## CYP20-3 – Peptidyl-prolyl cis-trans isomerase CYP20-3, chloroplastic, Arabidopsis thaliana [P34791]

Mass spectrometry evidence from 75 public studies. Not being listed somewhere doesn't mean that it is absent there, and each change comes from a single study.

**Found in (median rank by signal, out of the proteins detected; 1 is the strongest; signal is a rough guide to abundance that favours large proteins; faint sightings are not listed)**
- shoot [rank 63 of 4400 (5 studies, 36 to 140)]
- leaf [rank 51 of 2300 (16 studies, middle half 34 to 78)]
- seedling (Arabidopsis thaliana with Actinacidiphila cocklensis) [rank 52 of 2400 (1 study)]
- seedling (Arabidopsis thaliana with Actinacidiphila bryophytorum) [rank 52 of 2400 (1 study)]
- seedling [rank 72 of 3800 (20 studies, middle half 52 to 95)]
- rosette [rank 59 of 2500 (5 studies, 19 to 170)]
- whole plant [rank 87 of 4600 (5 studies, 32 to 160)]
- leaf epidermis (Arabidopsis thaliana with Fusarium graminearum) [rank 160 of 3600 (1 study)]
- leaf epidermis [rank 160 of 3700 (1 study)]
- seed [rank 240 of 4400 (2 studies, 230 to 240)]
- dry seed [rank 290 of 2800 (1 study)]
- cell suspension culture [rank 640 of 4800 (1 study)]
- root [rank 1100 of 5700 (6 studies, 710 to 2500)]
- leaf trichomes [rank 560 of 940 (1 study)]
- cultured cells [rank 1200 of 3500 (3 studies, 260 to 1200)]
- mature pollen [rank 2200 of 3700 (1 study)]

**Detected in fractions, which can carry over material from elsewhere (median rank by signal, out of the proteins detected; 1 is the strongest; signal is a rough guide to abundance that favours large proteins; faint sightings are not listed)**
- leaf apoplast, apoplastic fluid (Arabidopsis thaliana with Albugo laibachii) [rank 24 of 2000 (1 study)]
- leaf, apoplastic fluid [rank 41 of 1300 (1 study)]
- leaf apoplast, apoplastic fluid (Arabidopsis thaliana with Albugo candida) [rank 52 of 2000 (1 study)]
- leaf apoplast, apoplastic fluid [rank 53 of 1400 (2 studies, 25 to 81)]
- leaf, chloroplasts [rank 130 of 1400 (1 study)]
- chloroplasts [rank 220 of 3700 (1 study)]
- cell suspension culture, soluble fraction [rank 340 of 6000 (1 study)]
- rosette, apoplast [rank 200 of 820 (1 study)]
- hypocotyl, cytosol [rank 380 of 2900 (1 study)]
- leaf, membranes [rank 350 of 2000 (2 studies, 300 to 390)]
- shoot, thylakoids [rank 400 of 2600 (1 study)]
- cotyledon, soluble fraction [rank 360 of 1800 (1 study)]
- leaf, thylakoid membranes [rank 310 of 1100 (1 study)]
- seed, monosomes [rank 950 of 6300 (1 study)]
- seed, polysomes [rank 1200 of 5300 (1 study)]

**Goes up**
- 24 h white light vs 0 h (etiolated) — whole seedlings of Arabidopsis thaliana Col-0 grown 3 days in the dark — 2-fold (n=3)
- 48 h white light vs 0 h (etiolated) — whole seedlings of Arabidopsis thaliana Col-0 grown 3 days in the dark — 2.9-fold (n=3)
- 72 h white light vs 0 h (etiolated) — whole seedlings of Arabidopsis thaliana Col-0 grown 3 days in the dark — 3-fold (n=3)
- 96 h white light vs 0 h (etiolated) — whole seedlings of Arabidopsis thaliana Col-0 grown 3 days in the dark — 2.9-fold (n=3)
- carbon starvation vs control with carbon — Arabidopsis thaliana Col-0 plants — 1.7-fold (n=4)

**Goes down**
- simultaneous copper and iron deficiency vs control — rosette leaves of hydroponically grown Arabidopsis thaliana Col-0 plants — 1.6-fold (n=4)
- Cvi-0 vs Col-0, imbibed seeds, monosomal fraction — seeds of Arabidopsis thaliana accession Cvi-0 vs seeds of Arabidopsis thaliana accession Col-0 — 3.4-fold (n=3)
- lincomycin vs untreated, in Col-0 — 6-day-old Arabidopsis thaliana Col-0 seedlings — 2.9-fold (n=3)
- lincomycin vs untreated, in gun1-102 mutant — 6-day-old Arabidopsis thaliana gun1-102 mutant seedlings — 3.2-fold (n=3)
- proUBQ10::sfGFP-MfnG (OMY-producing) vs wild type — shoots of 14-day-old Arabidopsis thaliana seedlings grown on MS Gelzan plates — 1.7-fold (n=3)

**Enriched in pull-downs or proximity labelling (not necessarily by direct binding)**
- K48-linked tetraubiquitin pull-down vs monoubiquitin — pull-downs from leaves of four-week-old Arabidopsis thaliana plants 24 h after spraying with 0.5 mM salicylic acid — 2.2-fold (n=3)
- RGA-TurboID pull-down vs GFP-TurboID control — streptavidin pull-downs from Arabidopsis thaliana seedlings expressing RGA-TurboID vs streptavidin pull-downs from Arabidopsis thaliana seedlings expressing GFP-TurboID — 2.5-fold (n=3)